== SM 20:1;O2/13:0 ==

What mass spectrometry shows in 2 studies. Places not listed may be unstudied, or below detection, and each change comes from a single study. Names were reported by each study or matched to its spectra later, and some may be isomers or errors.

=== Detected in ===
* liver (Mus musculus) | 1 study
* blood plasma (Mus musculus) | 1 study

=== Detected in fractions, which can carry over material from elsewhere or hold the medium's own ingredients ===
* skeletal muscle, mitochondria (Mus musculus) | 1 study